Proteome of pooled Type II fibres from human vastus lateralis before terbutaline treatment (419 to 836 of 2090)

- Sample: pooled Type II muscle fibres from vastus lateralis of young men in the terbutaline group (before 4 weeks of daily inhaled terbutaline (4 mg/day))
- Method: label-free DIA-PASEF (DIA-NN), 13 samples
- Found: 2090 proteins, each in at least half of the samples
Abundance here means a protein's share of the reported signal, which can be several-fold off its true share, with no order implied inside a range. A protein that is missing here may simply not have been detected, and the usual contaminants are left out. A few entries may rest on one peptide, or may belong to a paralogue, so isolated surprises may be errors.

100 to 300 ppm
Gene name,Description
A1BG,Alpha-1B-glycoprotein
A2M,Alpha-2-macroglobulin
ABLIM2,Actin-binding LIM protein 2
ACO1,Cytoplasmic aconitate hydratase
ACOT13,Acyl-coenzyme A thioesterase 13
ACOT9,"Acyl-coenzyme A thioesterase 9, mitochondrial"
ACP1,Low molecular weight phosphotyrosine protein phosphatase
ACTC1,"Actin, alpha cardiac muscle 1"
ACTN1,Alpha-actinin-1
ACY1,Aminoacylase-1
ADSL,Adenylosuccinate lyase
AFG3L2,Mitochondrial inner membrane m-AAA protease component AFG3L2
AHCY,Adenosylhomocysteinase
AHNAK,Neuroblast differentiation-associated protein AHNAK
AHSG,Alpha-2-HS-glycoprotein
AK3,"GTP:AMP phosphotransferase AK3, mitochondrial"
AKR1C2,Aldo-keto reductase family 1 member C2
AKR7A2,Aflatoxin B1 aldehyde reductase member 2
ALDH2,"Aldehyde dehydrogenase, mitochondrial"
ALDH5A1,"Succinate-semialdehyde dehydrogenase, mitochondrial"
ANXA1,Annexin A1
ANXA3,Annexin A3
APOA2,Apolipoprotein A-II
APOA4,Apolipoprotein A-IV
ARF6,ADP-ribosylation factor 6
ATAD1,Outer mitochondrial transmembrane helix translocase
ATIC,Bifunctional purine biosynthesis protein ATIC
ATP1B1,Sodium/potassium-transporting ATPase subunit beta-1
AZGP1,Zinc-alpha-2-glycoprotein
BLVRA,Biliverdin reductase A
BNIP3,BCL2/adenovirus E1B 19 kDa protein-interacting protein 3
BZW2,eIF5-mimic protein 1
CAB39,Calcium-binding protein 39
CACNA1S,Voltage-dependent L-type calcium channel subunit alpha-1S
CACNB1,Voltage-dependent L-type calcium channel subunit beta-1
CACNG1,Voltage-dependent calcium channel gamma-1 subunit
CAMK2D,Calcium/calmodulin-dependent protein kinase type II subunit delta
CAMK2G,Calcium/calmodulin-dependent protein kinase type II subunit gamma
CAND2,Cullin-associated NEDD8-dissociated protein 2
CANX,Calnexin
CAPN1,Calpain-1 catalytic subunit
CAPN2,Calpain-2 catalytic subunit
CAPNS1,Calpain small subunit 1
CARHSP1,Calcium-regulated heat-stable protein 1
CAST,Calpastatin
CAVIN1,Caveolae-associated protein 1
CBR1,Carbonyl reductase [NADPH] 1
CBR4,3-oxoacyl-[acyl-carrier-protein] reductase
CCT2,T-complex protein 1 subunit beta
CCT3,T-complex protein 1 subunit gamma
CCT5,T-complex protein 1 subunit epsilon
CCT6A,T-complex protein 1 subunit zeta
CCT8,T-complex protein 1 subunit theta
CD36,Platelet glycoprotein 4
CD59,CD59 glycoprotein
CDC37,Hsp90 co-chaperone Cdc37
CDC42,Cell division control protein 42 homolog
CFL1,Cofilin-1
CIRBP,Cold-inducible RNA-binding protein
CKB,Creatine kinase B-type
COL15A1,Collagen alpha-1(XV) chain
COPS2,COP9 signalosome complex subunit 2
COQ10A,"Coenzyme Q-binding protein COQ10 homolog A, mitochondrial"
COQ3,"Ubiquinone biosynthesis O-methyltransferase, mitochondrial"
COQ5,"2-methoxy-6-polyprenyl-1,4-benzoquinol methylase, mitochondrial"
COQ6,"Ubiquinone biosynthesis monooxygenase COQ6, mitochondrial"
CORO6,Coronin-6
CPPED1,Serine/threonine-protein phosphatase CPPED1
CPT2,"Carnitine O-palmitoyltransferase 2, mitochondrial"
CSNK2B,Casein kinase II subunit beta
CTSB,Cathepsin B
CTSD,Cathepsin D
CUTC,Copper homeostasis protein cutC homolog
CYB5B,Cytochrome b5 type B
CYRIB,CYFIP-related Rac1 interactor B
DCTN2,Dynactin subunit 2
DDB1,DNA damage-binding protein 1
DDOST,Dolichyl-diphosphooligosaccharide--protein glycosyltransferase 48 kDa subunit
DDX1,ATP-dependent RNA helicase DDX1
DDX17,Probable ATP-dependent RNA helicase DDX17
DHRS7,Dehydrogenase/reductase SDR family member 7
DIABLO,Diablo IAP-binding mitochondrial protein
DMD,Dystrophin
DNAJA2,DnaJ homolog subfamily A member 2
DNAJB4,DnaJ homolog subfamily B member 4
DNPH1,5-hydroxymethyl-dUMP N-hydrolase
ECHDC3,"Enoyl-CoA hydratase domain-containing protein 3, mitochondrial"
ECI2,Enoyl-CoA delta isomerase 2
EDF1,Endothelial differentiation-related factor 1
EHD2,EH domain-containing protein 2
EIF4E,Eukaryotic translation initiation factor 4E
ELOC,Elongin-C
ENDOD1,Endonuclease domain-containing 1 protein
ENSA,Alpha-endosulfine
EPDR1,Mammalian ependymin-related protein 1
ERP29,Endoplasmic reticulum resident protein 29
FABP4,"Fatty acid-binding protein, adipocyte"
FABP5,Fatty acid-binding protein 5
FAH,Fumarylacetoacetase
FARSB,Phenylalanine--tRNA ligase beta subunit
FGB,Fibrinogen beta chain
FKBP1A,Peptidyl-prolyl cis-trans isomerase FKBP1A
FN3K,Fructosamine-3-kinase
FTL,Ferritin light chain
FUNDC2,FUN14 domain-containing protein 2
GBE1,"1,4-alpha-glucan-branching enzyme"
GC,Vitamin D-binding protein
GET3,ATPase GET3
GGCT,Gamma-glutamylcyclotransferase
GLOD4,Glyoxalase domain-containing protein 4
GLRX,Glutaredoxin-1
GPD2,"Glycerol-3-phosphate dehydrogenase, mitochondrial"
GRB2,Growth factor receptor-bound protein 2
H1-0,Histone H1.0
H1-2,Histone H1.2
H2AC20,Histone H2A type 2-C
HAGH,"Hydroxyacylglutathione hydrolase, mitochondrial"
HARS1,"Histidine--tRNA ligase, cytoplasmic"
HARS2,"Histidine--tRNA ligase, mitochondrial"
HDGF,Hepatoma-derived growth factor
HINT2,Adenosine 5'-monophosphoramidase HINT2
HK1,Hexokinase-1
HMGB1,High mobility group protein B1
HNRNPA2B1,Heterogeneous nuclear ribonucleoproteins A2/B1
HNRNPD,Heterogeneous nuclear ribonucleoprotein D0
HNRNPDL,Heterogeneous nuclear ribonucleoprotein D-like
HP,Haptoglobin
HRC,Sarcoplasmic reticulum histidine-rich calcium-binding protein
HSP90B1,Endoplasmin
HSPA4,Heat shock 70 kDa protein 4
HSPG2,Basement membrane-specific heparan sulfate proteoglycan core protein
IARS2,"Isoleucine--tRNA ligase, mitochondrial"
IDH1,Isocitrate dehydrogenase [NADP] cytoplasmic
IDH3B,"Isocitrate dehydrogenase [NAD] subunit beta, mitochondrial"
IDI2,Isopentenyl-diphosphate delta-isomerase 2
IMPA1,Inositol monophosphatase 1
IPO5,Importin-5
ITGB1,Integrin beta-1
IVD,"Isovaleryl-CoA dehydrogenase, mitochondrial"
JPH1,Junctophilin-1
KNG1,Kininogen-1
KPNA3,Importin subunit alpha-4
KPNA4,Importin subunit alpha-3
KPNB1,Importin subunit beta-1
LAMA2,Laminin subunit alpha-2
LAMB2,Laminin subunit beta-2
LAMC1,Laminin subunit gamma-1
LAP3,Cytosol aminopeptidase
LMNB2,Lamin-B2
LRPPRC,"Leucine-rich PPR motif-containing protein, mitochondrial"
LSM2,U6 snRNA-associated Sm-like protein LSm2
LTA4H,Leukotriene A-4 hydrolase
LTF,Lactotransferrin
LUM,Lumican
LYRM7,Complex III assembly factor LYRM7
MAOB,Amine oxidase [flavin-containing] B
MAP1LC3B2,Microtubule-associated protein 1 light chain 3 beta 2
MAP4,Microtubule-associated protein 4
MAPK12,Mitogen-activated protein kinase 12
MAPRE2,Microtubule-associated protein RP/EB family member 2
MAPT,Microtubule-associated protein tau
MAT2B,Methionine adenosyltransferase 2 subunit beta
MCCC2,"Methylcrotonoyl-CoA carboxylase beta chain, mitochondrial"
ME1,NADP-dependent malic enzyme
MGST3,"Glutathione S-transferase 3, mitochondrial"
MLIP,Muscular LMNA-interacting protein
MPI,Mannose-6-phosphate isomerase
MT-ATP6,ATP synthase F(0) complex subunit a
MTHFD1,"C-1-tetrahydrofolate synthase, cytoplasmic"
MTX2,Metaxin-2
MYH6,Myosin-6
MYH9,Myosin-9
MYL12B,Myosin regulatory light chain 12B
MYL4,Myosin light chain 4
MYL6,Myosin light polypeptide 6
MYL6B,Myosin light chain 6B
NACA,"Nascent polypeptide-associated complex subunit alpha, muscle-specific form"
NAMPT,Nicotinamide phosphoribosyltransferase
NAPA,Alpha-soluble NSF attachment protein
NARS1,"Asparagine--tRNA ligase, cytoplasmic"
NAXE,NAD(P)H-hydrate epimerase
NCL,Nucleolin
NDUFA3,NADH dehydrogenase [ubiquinone] 1 alpha subcomplex subunit 3
NDUFB1,NADH dehydrogenase [ubiquinone] 1 beta subcomplex subunit 1
NDUFB11,"NADH dehydrogenase [ubiquinone] 1 beta subcomplex subunit 11, mitochondrial"
NDUFB5,"NADH dehydrogenase [ubiquinone] 1 beta subcomplex subunit 5, mitochondrial"
NDUFB6,NADH dehydrogenase [ubiquinone] 1 beta subcomplex subunit 6
NDUFB7,NADH dehydrogenase [ubiquinone] 1 beta subcomplex subunit 7
NDUFC2,NADH dehydrogenase [ubiquinone] 1 subunit C2
NDUFS3,"NADH dehydrogenase [ubiquinone] iron-sulfur protein 3, mitochondrial"
NDUFS8,"NADH dehydrogenase [ubiquinone] iron-sulfur protein 8, mitochondrial"
NDUFV3,"NADH dehydrogenase [ubiquinone] flavoprotein 3, mitochondrial"
NID1,Nidogen-1
NID2,Nidogen-2
NIPSNAP3B,Protein NipSnap homolog 3B
NME1,Nucleoside diphosphate kinase A
NPEPL1,Probable aminopeptidase NPEPL1
NPM1,Nucleophosmin
NQO2,Ribosyldihydronicotinamide dehydrogenase [quinone]
NT5C1A,Cytosolic 5'-nucleotidase 1A
OBSCN,Obscurin
OCIAD1,OCIA domain-containing protein 1
ORM1,Alpha-1-acid glycoprotein 1
ORM2,Alpha-1-acid glycoprotein 2
OTUB1,Ubiquitin thioesterase OTUB1
OXSR1,Serine/threonine-protein kinase OSR1
PACSIN3,Protein kinase C and casein kinase substrate in neurons protein 3
PAM16,Mitochondrial import inner membrane translocase subunit TIM16
PBXIP1,Pre-B-cell leukemia transcription factor-interacting protein 1
PCBD1,Pterin-4-alpha-carbinolamine dehydratase
PCBP1,Poly(rC)-binding protein 1
PCBP2,Poly(rC)-binding protein 2
PCYOX1,Prenylcysteine oxidase 1
PCYT2,Ethanolamine-phosphate cytidylyltransferase
PDCD5,Programmed cell death protein 5
PDIA3,Protein disulfide-isomerase A3
PDIA6,Protein disulfide-isomerase A6
PFDN1,Prefoldin subunit 1
PFDN2,Prefoldin subunit 2
PFKL,"ATP-dependent 6-phosphofructokinase, liver type"
PGD,"6-phosphogluconate dehydrogenase, decarboxylating"
PGK2,Phosphoglycerate kinase 2
PGP,Glycerol-3-phosphate phosphatase
PGRMC2,Membrane-associated progesterone receptor component 2
PHB2,Prohibitin-2
PHKA1,"Phosphorylase b kinase regulatory subunit alpha, skeletal muscle isoform"
PHKB,Phosphorylase b kinase regulatory subunit beta
PIN1,Peptidyl-prolyl cis-trans isomerase NIMA-interacting 1
PLIN3,Perilipin-3
PLN,Phospholamban
PPA1,Inorganic pyrophosphatase
PPP1CB,Serine/threonine-protein phosphatase PP1-beta catalytic subunit
PPP1R3A,Protein phosphatase 1 regulatory subunit 3A
PPP2R2A,Serine/threonine-protein phosphatase 2A 55 kDa regulatory subunit B alpha isoform
PPP3CA,Protein phosphatase 3 catalytic subunit alpha
PPP3CB,Serine/threonine-protein phosphatase 2B catalytic subunit beta isoform
PPP5C,Serine/threonine-protein phosphatase 5
PREP,Prolyl endopeptidase
PRKAA2,5'-AMP-activated protein kinase catalytic subunit alpha-2
PRKACA,cAMP-dependent protein kinase catalytic subunit alpha
PRR33,Proline-rich protein 33
PSMA3,Proteasome subunit alpha type-3
PSMA4,Proteasome subunit alpha type-4
PSMA6,Proteasome subunit alpha type-6
PSMB6,Proteasome subunit beta type-6
PSMC3,26S proteasome regulatory subunit 6A
PSMC6,26S proteasome regulatory subunit 10B
PSMD11,26S proteasome non-ATPase regulatory subunit 11
PSMD13,26S proteasome non-ATPase regulatory subunit 13
PSMD2,26S proteasome non-ATPase regulatory subunit 2
PSMD8,26S proteasome non-ATPase regulatory subunit 8
PSMD9,26S proteasome non-ATPase regulatory subunit 9
PSME1,Proteasome activator complex subunit 1
PTGES2,Prostaglandin E synthase 2
PTPA,Serine/threonine-protein phosphatase 2A activator
PTRHD1,Putative peptidyl-tRNA hydrolase PTRHD1
PUDP,Pseudouridine-5'-phosphatase
PURA,Transcriptional activator protein Pur-alpha
PYGB,"Glycogen phosphorylase, brain form"
QARS1,Glutamine--tRNA ligase
RAB10,Ras-related protein Rab-10
RAB5B,Ras-related protein Rab-5B
RAC1,Ras-related C3 botulinum toxin substrate 1
RAD23A,UV excision repair protein RAD23 homolog A
RALA,Ras-related protein Ral-A
RBBP7,Histone-binding protein RBBP7
RIDA,2-iminobutanoate/2-iminopropanoate deaminase
RNH1,Ribonuclease inhibitor
RPL11,Large ribosomal subunit protein uL5
RPL22,Large ribosomal subunit protein eL22
RPL38,Large ribosomal subunit protein eL38
RPL7,Large ribosomal subunit protein uL30
RPL9,Large ribosomal subunit protein uL6
RPLP0,Large ribosomal subunit protein uL10
RPN1,Dolichyl-diphosphooligosaccharide--protein glycosyltransferase subunit 1
RPS12,Small ribosomal subunit protein eS12
RPS19,Small ribosomal subunit protein eS19
RPS21,Small ribosomal subunit protein eS21
RPS28,Small ribosomal subunit protein eS28
RPSA,Small ribosomal subunit protein uS2
RTCB,RNA-splicing ligase RtcB homolog
S100A10,Protein S100-A10
S100A8,Protein S100-A8
SCARB2,Lysosome membrane protein 2
SCO1,"Protein SCO1 homolog, mitochondrial"
SCP2,Sterol carrier protein 2
SERPINA3,Alpha-1-antichymotrypsin
SERPINB1,Leukocyte elastase inhibitor
SGCB,Beta-sarcoglycan
SGCG,Gamma-sarcoglycan
SKP1,S-phase kinase-associated protein 1
SLMAP,Sarcolemmal membrane-associated protein
SMTNL1,Smoothelin-like protein 1
SMTNL2,Smoothelin-like protein 2
SNTA1,Alpha-1-syntrophin
SOD3,Extracellular superoxide dismutase [Cu-Zn]
SPTB,"Spectrin beta chain, erythrocytic"
SSBP1,"Single-stranded DNA-binding protein, mitochondrial"
STAC3,SH3 and cysteine-rich domain-containing protein 3
STRAP,Serine-threonine kinase receptor-associated protein
SUCLG2,"Succinate--CoA ligase [GDP-forming] subunit beta, mitochondrial"
SVIL,Supervillin
SYNCRIP,Heterogeneous nuclear ribonucleoprotein Q
SYNPO2L,Synaptopodin 2-like protein
TAF15,TATA-binding protein-associated factor 2N
TBCB,Tubulin-folding cofactor B
TFAM,"Transcription factor A, mitochondrial"
TIMM13,Mitochondrial import inner membrane translocase subunit Tim13
TMEM109,Voltage-gated monoatomic cation channel TMEM109
TMSB4X,Thymosin beta-4
TNNI1,"Troponin I, slow skeletal muscle"
TNS1,Tensin-1
TOM1,Target of Myb1 membrane trafficking protein
TOMM70,Mitochondrial import receptor subunit TOM70
TPP1,Tripeptidyl-peptidase 1
TPT1,Translationally-controlled tumor protein
TST,Thiosulfate sulfurtransferase
TTR,Transthyretin
TUBA8,Tubulin alpha-8 chain
TXLNB,Beta-taxilin
TXNDC17,Thioredoxin domain-containing protein 17
UBE2G1,Ubiquitin-conjugating enzyme E2 G1
UBE2M,NEDD8-conjugating enzyme Ubc12
UBE2R2,Ubiquitin-conjugating enzyme E2 R2
UCHL1,Ubiquitin carboxyl-terminal hydrolase isozyme L1
UCHL3,Ubiquitin carboxyl-terminal hydrolase isozyme L3
UQCR10,Cytochrome b-c1 complex subunit 9
UQCR11,Cytochrome b-c1 complex subunit 10
VCL,Vinculin
XIRP1,Xin actin-binding repeat-containing protein 1
YWHAB,14-3-3 protein beta/alpha
YWHAH,14-3-3 protein eta

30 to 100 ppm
Symbol,Protein
ACTR1A,Alpha-centractin
ALDH3A2,Aldehyde dehydrogenase family 3 member A2
ANP32A,Acidic leucine-rich nuclear phosphoprotein 32 family member A
ANXA4,Annexin A4
APOH,Beta-2-glycoprotein 1
APOOL,MICOS complex subunit MIC27
ARF1,ADP-ribosylation factor 1
ASAH1,Acid ceramidase
ASPA,Aspartoacylase
ATP5MJ,"ATP synthase F(0) complex subunit j, mitochondrial"
BCAP31,B-cell receptor-associated protein 31
BLMH,Bleomycin hydrolase
BNIP1,Vesicle transport protein SEC20
BST2,Bone marrow stromal antigen 2
CHCHD10,"Coiled-coil-helix-coiled-coil-helix domain-containing protein 10, mitochondrial"
COPS3,COP9 signalosome complex subunit 3
COQ7,"NADPH-dependent 3-demethoxyubiquinone 3-hydroxylase, mitochondrial"
CYB5A,Cytochrome b5
CZIB,CXXC motif containing zinc binding protein
DAG1,Dystroglycan 1
DDX39B,Spliceosome RNA helicase DDX39B
DNM1L,Dynamin-1-like protein
DNPEP,Aspartyl aminopeptidase
EIF3J,Eukaryotic translation initiation factor 3 subunit J
EIF3K,Eukaryotic translation initiation factor 3 subunit K
EPM2A,Laforin
FAHD1,"Oxaloacetate tautomerase FAHD1, mitochondrial"
FDPS,Farnesyl pyrophosphate synthase
FKBP2,Peptidyl-prolyl cis-trans isomerase FKBP2
FLNB,Filamin-B
FXN,"Frataxin, mitochondrial"
GPX4,Phospholipid hydroperoxide glutathione peroxidase GPX4
H4C1,Histone H4
HBZ,Hemoglobin subunit zeta
HNRNPA3,Heterogeneous nuclear ribonucleoprotein A3
HNRNPM,Heterogeneous nuclear ribonucleoprotein M
HSD17B8,(3R)-3-hydroxyacyl-CoA dehydrogenase
IMPA2,Inositol monophosphatase 2
LACTB,"Serine beta-lactamase-like protein LACTB, mitochondrial"
MAP2K6,Dual specificity mitogen-activated protein kinase kinase 6
MSRB2,"Methionine-R-sulfoxide reductase B2, mitochondrial"
MTAP,S-methyl-5'-thioadenosine phosphorylase
MYPN,Myopalladin
NAP1L1,Nucleosome assembly protein 1-like 1
NDUFA12,NADH dehydrogenase [ubiquinone] 1 alpha subcomplex subunit 12
NEDD8,Ubiquitin-like protein NEDD8
NIF3L1,NIF3-like protein 1
NUDCD2,NudC domain-containing protein 2
PABPC4,Polyadenylate-binding protein 4
PAK2,Serine/threonine-protein kinase PAK 2
PERM1,PGC-1 and ERR-induced regulator in muscle protein 1
PLIN4,Perilipin-4
PLS3,Plastin-3
POTEE,POTE ankyrin domain family member E
PPIB,Peptidyl-prolyl cis-trans isomerase B
PRELP,Prolargin
PRKCSH,Glucosidase 2 subunit beta
PRXL2A,Peroxiredoxin-like 2A
PSMB2,Proteasome subunit beta type-2
PSMB4,Proteasome subunit beta type-4
PSMC4,26S proteasome regulatory subunit 6B
PTGES3,Prostaglandin E synthase 3
RAB11B,Ras-related protein Rab-11B
RAB14,Ras-related protein Rab-14
RAD23B,UV excision repair protein RAD23 homolog B
RBP4,Retinol-binding protein 4
RPL10A,Large ribosomal subunit protein uL1
RPL12,Large ribosomal subunit protein uL11
RPL5,Large ribosomal subunit protein uL18
RTN4IP1,"NAD(P)H oxidoreductase RTN4IP1, mitochondrial"
SERPINB6,Serpin B6
SERPINC1,Antithrombin-III
SET,Protein SET
SGCA,Alpha-sarcoglycan
SIRT5,"NAD-dependent protein deacylase sirtuin-5, mitochondrial"
SLC27A1,Long-chain fatty acid transport protein 1
SLC4A1,Band 3 anion transport protein
SSR1,Translocon-associated protein subunit alpha
SYNJ2BP,Synaptojanin-2-binding protein
TCP1,T-complex protein 1 subunit alpha
TIMM44,Mitochondrial import inner membrane translocase subunit TIM44
TMOD1,Tropomodulin-1
TXNDC12,Thioredoxin domain-containing protein 12
UBA3,NEDD8-activating enzyme E1 catalytic subunit
UBE2I,SUMO-conjugating enzyme UBC9
VAMP5,Vesicle-associated membrane protein 5